Oryctolagus cuniculus CLPX (Caseinolytic mitochondrial matrix peptidase chaperone subunit)

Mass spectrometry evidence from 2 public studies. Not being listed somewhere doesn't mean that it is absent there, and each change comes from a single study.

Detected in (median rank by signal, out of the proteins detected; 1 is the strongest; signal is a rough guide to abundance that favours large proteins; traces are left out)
• heart left ventricle: no. 950 of 4300 (1 study)
• liver (Oryctolagus cuniculus with Rabbit haemorrhagic disease virus): no. 540 of 1200 (1 study)
• liver: no. 600 of 1100 (1 study)